**SM 16:1;O3**

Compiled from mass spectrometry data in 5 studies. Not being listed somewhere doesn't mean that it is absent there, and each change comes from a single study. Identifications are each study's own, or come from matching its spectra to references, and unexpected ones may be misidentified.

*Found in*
blood plasma (Homo sapiens)  1 study
liver (Mus musculus)  1 study
blood plasma (Rattus norvegicus)  1 study
blood serum (Rattus norvegicus)  1 study
liver (Rattus norvegicus)  1 study

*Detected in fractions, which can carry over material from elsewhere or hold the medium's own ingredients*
endometrial mesenchymal stem cells, culture medium (Homo sapiens)  1 study